Title: DNA-directed RNA polymerase subunit (PF3D7_0318200), Plasmodium falciparum [O77375]

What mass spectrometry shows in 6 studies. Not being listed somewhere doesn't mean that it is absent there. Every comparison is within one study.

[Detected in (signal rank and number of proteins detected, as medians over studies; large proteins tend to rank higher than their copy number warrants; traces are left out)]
cultured cells (Plasmodium falciparum with Homo sapiens); rank 430 of 2500 (1 study)
asexual blood stage (Plasmodium falciparum with Homo sapiens); rank 670 of 5900 (1 study)
cultured cells; rank 800 of 3800 (2 studies, 790 to 810)
gametocytes; rank 1300 of 4300 (1 study)
stage V gametocytes; rank 1300 of 2300 (1 study)

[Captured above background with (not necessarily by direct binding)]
BDP1-GFP pull-down vs control beads — GFP-trap pull-downs from nuclear extract of mixed-stage asexual Plasmodium falciparum 3D7 parasites — 2.3x (n=4)
PF3D7_0306100-GFP pull-down vs control beads — GFP-trap pull-downs from nuclear extract of mixed-stage asexual Plasmodium falciparum 3D7 parasites — 2.4x (n=4)
PF3D7_1451200-GFP pull-down vs control beads — GFP-trap pull-downs from nuclear extract of mixed-stage asexual Plasmodium falciparum 3D7 parasites — 3.3x (n=4)